RNA polymerase II subunit L (POLR2L), Chlorocebus sabaeus

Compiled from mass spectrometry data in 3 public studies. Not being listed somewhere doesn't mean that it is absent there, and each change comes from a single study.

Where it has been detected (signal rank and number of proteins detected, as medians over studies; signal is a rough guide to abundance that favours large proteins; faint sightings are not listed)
• COS-7 cells [#1600 of 7900 (1 study)]
• Vero E6 cells (Chlorocebus sabaeus with Severe acute respiratory syndrome coronavirus 2) [#2700 of 5200 (2 studies, 2100 to 3200)]
• Vero E6 cells [#3100 of 6100 (1 study)]